Title: RAD1 (Cell cycle checkpoint protein RAD1), Homo sapiens

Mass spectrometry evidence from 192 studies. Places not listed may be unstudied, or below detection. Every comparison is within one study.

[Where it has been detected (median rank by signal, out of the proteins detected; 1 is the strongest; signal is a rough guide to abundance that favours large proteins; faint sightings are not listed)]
- iPSC-derived neural stem cells (Homo sapiens with Dengue virus) | no. 910 of 1500 (1 study)
- iPSC-derived neural stem cells (Homo sapiens with Zika virus) | no. 920 of 1500 (1 study)
- melanoma cells | no. 2100 of 7400 (1 study)
- soleus muscle | no. 2300 of 5800 (1 study)
- vertebra bone marrow | no. 2300 of 5400 (1 study)
- pelvis bone marrow | no. 2300 of 5500 (1 study)
- H460 cells | no. 2700 of 6500 (1 study)
- GP2d cells | no. 2700 of 6200 (1 study)
- LNCaP AI cells | no. 2900 of 6700 (1 study)
- CD8+ CAR-T cells | no. 3000 of 6400 (1 study)
- U1 cells (Homo sapiens with Human immunodeficiency virus 1) | no. 3000 of 6400 (1 study)
- cervical squamous cell carcinoma cells | no. 3000 of 6300 (1 study)
- LPS141 cells | no. 3100 of 6600 (1 study)
- DU145 cells | no. 3000 of 6000 (1 study)
- CHME3 cells | no. 2400 of 3800 (1 study)
- MM.1S cells | no. 3400 of 7000 (3 studies, 2800 to 4300)
- 1321N1 cells | no. 4200 of 11000 (1 study)
- lymphoma cell lines | no. 3900 of 9100 (1 study)
- HUVEC-CS cells | no. 3200 of 5900 (1 study)
- HEK293T cells (Homo sapiens with Severe acute respiratory syndrome coronavirus 2) | no. 3000 of 5200 (1 study)
- GAMG cells | no. 3600 of 7400 (1 study)
- mammary epithelial and breast cancer cell lines | no. 2800 of 4300 (1 study)
- HEK293 Flp-In cells | no. 3900 of 8400 (1 study)
- BE(2)-C cells | no. 3700 of 7400 (1 study)
- NCI-H1568 cells | no. 3600 of 7200 (1 study)
- T47D cells | no. 3600 of 6900 (1 study)
- HEK293T cells | no. 3600 of 7100 (14 studies, middle half 3300 to 4700)
- HEK293 cells | no. 3700 of 7400 (14 studies, middle half 3400 to 4400)
- THP-1 macrophages | no. 3300 of 5500 (1 study)
- Huh7 cells (Homo sapiens with MERS coronavirus) | no. 3700 of 6900 (1 study)
- iPSC-derived midbrain progenitor cells | no. 3600 of 6700 (1 study)
- THP-1 cells | no. 3600 of 6600 (2 studies, 3000 to 4200)
- U937 cells | no. 3700 of 6800 (2 studies, 3000 to 4400)
- A673 cells | no. 3600 of 6300 (1 study)
- prostate cancer cells | no. 4400 of 9600 (1 study)
- Ramos cells | no. 3000 of 4500 (1 study)
- induced neurons | no. 4000 of 7600 (1 study)
- MDA-MB-231 cells | no. 4000 of 7700 (7 studies, 3300 to 5600)
- A549 cells | no. 4100 of 8100 (5 studies, 3100 to 6600)
- bladder cancer cell lines | no. 3200 of 4900 (1 study)
- SW620 cells | no. 3900 of 7200 (2 studies, 3300 to 4500)
- induced pluripotent stem cells | no. 4100 of 7800 (8 studies, middle half 3800 to 4400)
- LM3 cells | no. 3400 of 5300 (1 study)
- T-REx-293 cells | no. 4400 of 8900 (1 study)
- RKO cells | no. 3900 of 7000 (1 study)
- BT-549 cells | no. 4000 of 7000 (1 study)
- Panc-1 cells | no. 4200 of 7800 (3 studies, 2700 to 4900)
- Huh7 cells | no. 4400 of 8200 (5 studies, 3200 to 6200)
- JeKo-1 cells | no. 3600 of 5500 (1 study)
- CD4+ T cells | no. 4300 of 7700 (2 studies, 3600 to 5000)
- head and neck squamous cell carcinoma tumor | no. 4700 of 9200 (1 study)
- LNCaP cells | no. 4200 of 7400 (2 studies, 3700 to 4800)
- Jurkat cells | no. 4300 of 7500 (7 studies, 2900 to 5000)
- MCF7 cells | no. 4300 of 7500 (6 studies, 3500 to 5900)
- K562 cells | no. 4300 of 7500 (10 studies, middle half 3800 to 4600)
- A375 cells | no. 4400 of 8000 (3 studies, 4100 to 4700)
- T cells | no. 3600 of 5400 (1 study)
- A2780 cells | no. 4300 of 7300 (1 study)
- Merkel cell carcinoma xenograft tumor (Homo sapiens with Mus musculus) | no. 5200 of 11000 (1 study)
- SW1463 cells | no. 4600 of 8600 (1 study)
- UM-UC-3 cells | no. 3600 of 5200 (1 study)
- embryonic stem cells | no. 4800 of 9000 (3 studies, 4200 to 5000)
- SH-SY5Y cells | no. 4900 of 9400 (5 studies, 4400 to 6000)
- Huh7 cells (Homo sapiens with SARS coronavirus) | no. 4100 of 6500 (1 study)
- MDA-MB-468 cells | no. 4700 of 8800 (2 studies, 4200 to 5300)
- choroid plexus organoids | no. 4000 of 6300 (1 study)
- trophectoderm-like cells | no. 4700 of 8600 (1 study)
- bone marrow plasma cells | no. 3900 of 5900 (1 study)
- A549-ACE2 cells | no. 4000 of 6300 (1 study)
- A549-ACE2 cells (Homo sapiens with Severe acute respiratory syndrome coronavirus 2) | no. 4100 of 6300 (1 study)
- COR-L24 cells | no. 4700 of 8500 (1 study)
- NCI-H660 cells | no. 5000 of 9500 (1 study)
- PC-3 cells | no. 4600 of 7700 (2 studies, 3800 to 5300)
- fibroblasts (Homo sapiens with Human betaherpesvirus 5) | no. 4300 of 6900 (1 study)
- SaOS-2 cells | no. 4400 of 7000 (1 study)
- HCT116 cells | no. 4800 of 8500 (6 studies, 2500 to 5400)
- NCI-H1975 cells | no. 4700 of 7900 (1 study)
- A431 cells | no. 4700 of 8000 (2 studies, 4400 to 5000)
- U2OS cells | no. 4600 of 7600 (7 studies, 3500 to 5400)
- KYSE-270 cells | no. 4800 of 8300 (1 study)
- Flp-In 293 cells | no. 4700 of 7700 (1 study)
- HAP1 cells | no. 4600 of 7400 (6 studies, 3000 to 4900)
- HepG2 cells | no. 4900 of 8200 (3 studies, 4600 to 6200)
- BT-474 cells | no. 4900 of 8000 (2 studies, 3600 to 6100)
- leukemic stem/progenitor cells | no. 4800 of 7800 (1 study)
- SW480 cells | no. 5000 of 8200 (2 studies, 4500 to 5500)
- ARPE-19 cells | no. 5000 of 8300 (1 study)
- DLD-1 cells | no. 5300 of 9300 (2 studies, 5000 to 5700)
- SK-MEL-28 cells | no. 5700 of 11000 (1 study)
- SNU-C5 cells (Homo sapiens with Escherichia coli) | no. 5300 of 9100 (1 study)
- SU.86.86 cells | no. 4900 of 7900 (1 study)
- glioblastoma cells | no. 4700 of 7200 (1 study)
- transplanted colon organoids | no. 4600 of 6700 (1 study)
- colon organoids | no. 4800 of 7500 (1 study)
- mammary xenograft tumor (Homo sapiens with Mus musculus) | no. 5000 of 8100 (1 study)
- A549 cells (Homo sapiens with Influenza A virus) | no. 4700 of 7100 (2 studies, 3700 to 5700)
- SNU-C5 cells | no. 5000 of 8000 (1 study)
- OECM-1 cells | no. 4600 of 6700 (1 study)
- SK-MEL-147 cells | no. 5000 of 8000 (1 study)
- HMy2.C1R cells | no. 4900 of 7700 (1 study)
- OVCAR-8 cells | no. 4600 of 6600 (1 study)
- AML cells | no. 4600 of 6600 (1 study)
- NCI-H2030 cells | no. 5000 of 7900 (1 study)
- mobilized peripheral blood CD34+ cells | no. 5200 of 8300 (1 study)
- TT cells | no. 5100 of 8100 (1 study)
- OPM-2 cells | no. 5100 of 8100 (1 study)
- LP-1 cells | no. 5100 of 8100 (1 study)
- glioma stem cells | no. 5300 of 8500 (2 studies, 4100 to 6400)
- NALM-6 cells | no. 5200 of 8100 (1 study)
- IMR-90 cells | no. 5000 of 7500 (1 study)
- HT-29 cells | no. 5300 of 8300 (4 studies, 4400 to 5700)
- iPSC-derived astrocytes (Homo sapiens with JC polyomavirus) | no. 5100 of 7600 (1 study)
- WM239A cells | no. 4900 of 7200 (1 study)
- SK-MEL-2 cells | no. 5200 of 8000 (1 study)
- lung | no. 5800 of 9800 (2 studies, 4700 to 7000)
- foreskin fibroblasts | no. 5600 of 9000 (1 study)
- LS180 cells | no. 6200 of 11000 (1 study)
- HMC3 cells | no. 5500 of 8200 (1 study)
- embryoid bodies | no. 6000 of 9500 (1 study)
- BLM cells | no. 5400 of 7700 (1 study)
- HT-1080 cells | no. 6100 of 8900 (1 study)
- PSN1 cells | no. 6200 of 8900 (1 study)
- ovarian tumor | no. 6200 of 8900 (1 study)

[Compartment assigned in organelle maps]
- cytosol (UniProt gives nucleus) | U2OS cells, HEK293 cells, A549 cells
- cytosol, including cytoskeleton (UniProt gives nucleus) | HCC827 cells, NCI-H322 cells, U251 cells

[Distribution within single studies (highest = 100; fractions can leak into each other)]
- SNU-387 cells 100, Hep3B cells 63, SNU-182 cells 46, PH5CH hepatocytes 46, down to HepG2 cells 17
- SNU-387 cells 100, PH5CM-LTb1 cells 72, Hep3B cells 64, PH5CH-LTm cells 62, down to HepG2 cells 18
- fractions of neural stem cells: cytosol 100, whole 85, nucleus 43

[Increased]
- cysteine-free medium vs complete medium (24 h), in human HEK293T cells: 2x (n=4)
- NCGC-6782 (1 µM, 24 h) vs DMSO, in human HT-1080 cells: 2.6x (n=4)
- iPSC 201B7 vs parental dermal fibroblasts, in human induced pluripotent stem cells 201B7 vs human dermal fibroblasts HDF1388 in culture: 1.7x (n=3)
- pitavastatin plus GGPP vs pitavastatin alone, in BRAF-inhibitor resistant cells, in human K029A melanoma cells: 1.3x (n=3)
- 5 uM brequinar (7 days) vs DMSO, in human PaTu-8902 pancreatic cancer cells: 1.3x (n=3)
- CPSF6 knockdown vs non-silencing control, both at 37 °C, in human U-2 OS osteosarcoma cells: 1.9x (n=4)

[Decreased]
- 6 Gy irradiation (48 h) vs untreated, in PBRM1 knockout cells, in human 1BR3-hTERT immortalized fibroblasts: 1.6x (n=2)
- vemurafenib (24 h) vs untreated, in human A375 melanoma cells: 1.6x (n=3)
- doxycycline-induced EWSR1-FLI1 knockdown vs untreated, in human EW-22 Ewing sarcoma cells with doxycycline-inducible EWSR1-FLI1 shRNA: 1.7x (n=3)
- NDUFB10 knockout vs wild type, in human HEK293T cells: quantified only in wild type (n=3)
- TIMMDC1 knockout vs wild type, in human HEK293T cells: quantified only in wild type (n=3)
- Inflachromene (5 days) vs untreated, in proliferative early-passage human IMR90 lung fibroblasts: 1.6x (n=3)
- serum starvation (0.01% FBS, 1 day) vs complete medium, in proliferative early-passage human IMR90 lung fibroblasts: 1.5x (n=3)
- Ngn2-induced neurons (18 days) vs hiPSCs, in human hiPSC-derived Ngn2-induced neurons vs human hiPSCs: 8.1x (n=2)
- day 4 vs day 0 of neuronal differentiation, in H9 human embryonic stem cells differentiating into induced neurons by NGN2 induction: 1.5x (n=2)
- day 6 vs day 0 of neuronal differentiation, in H9 human embryonic stem cells differentiating into induced neurons by NGN2 induction: 1.4x (n=2)
- day 8 vs day 0 of neuronal differentiation, in H9 human embryonic stem cells differentiating into induced neurons by NGN2 induction: 1.4x (n=2)
- day 10 vs day 0 of neuronal differentiation, in H9 human embryonic stem cells differentiating into induced neurons by NGN2 induction: 1.5x (n=2)
- day 12 vs day 0 of neuronal differentiation, in H9 human embryonic stem cells differentiating into induced neurons by NGN2 induction: 1.4x (n=2)
- day 7 of neuronal induction vs undifferentiated iPSCs, in human iPSC-derived cells carrying doxycycline-inducible NGN2, cultured feeder-free: 1.6x (n=3)
- day 17 of differentiation vs day 0, in human induced pluripotent stem cells differentiated into keratinocytes in culture: 1.7x (n=5)
- CD44 siRNA knockdown vs control, in human MDA-MB-231 breast cancer cells: 1.3x (n=3)
- palbociclib (7 days) vs DMSO, in serum-containing medium, in human MDA-MB-231 breast cancer cells: 1.8x (n=2)
- palbociclib (7 days) vs DMSO, serum-free medium for the last 24 h, in human MDA-MB-231 breast cancer cells: 1.6x (n=3)
- 5 uM brequinar (24 h) vs DMSO, in human PaTu-8988T pancreatic cancer cells: 1.3x (n=3)
- day 3 vs day 0 of neuronal induction, 2D culture, in human ReNcell neural stem cells differentiated into neurons: 1.7x (n=2)
- day 8 vs day 0 of neuronal induction, 2D culture, in human ReNcell neural stem cells differentiated into neurons: 1.8x (n=2)
- day 18 vs day 0 of neuronal induction, 2D culture, in human ReNcell neural stem cells differentiated into neurons: 1.7x (n=2)
- 10 µM TBBPS vs DMSO (8 days), in in vitro differentiated human SGBS adipocytes: 1.8x (n=4)
- 10 µM TCBPS vs DMSO (8 days), in in vitro differentiated human SGBS adipocytes: 1.7x (n=4)
- differentiation for 10 days vs undifferentiated, wild type, in human SH-SY5Y neuroblastoma cells: 1.5x (n=3)
- MPP8 knockout vs non-targeting control, in human SK-N-BE2 neuroblastoma cells expressing Cas9: quantified only in NTC control (n=3)

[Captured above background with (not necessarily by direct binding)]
- PLK1-3HA pull-down vs control pull-down, in anti-HA pull-downs from human cultured cells arrested in mitosis with nocodazole and treated with BI-2536: 4.5x (n=6)
- EYA4-APEX vs cytosolic APEX, in APEX proximity-labelling streptavidin pull-downs from human HEK293 cells expressing mu-opioid receptor: 11x (n=3)

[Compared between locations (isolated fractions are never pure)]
- foreskin fibroblasts vs H9 embryonic stem cells, in Homo sapiens: 1.4x lower (n=3)
- HepG2 cells vs PH5CH hepatocytes, in Homo sapiens: 2.5x lower (n=3)
- nucleus vs whole cell input, in human neural stem cells: 1.8x lower (n=4)
- nucleus vs cytosol, in human neural stem cells: 2.4x lower (n=4)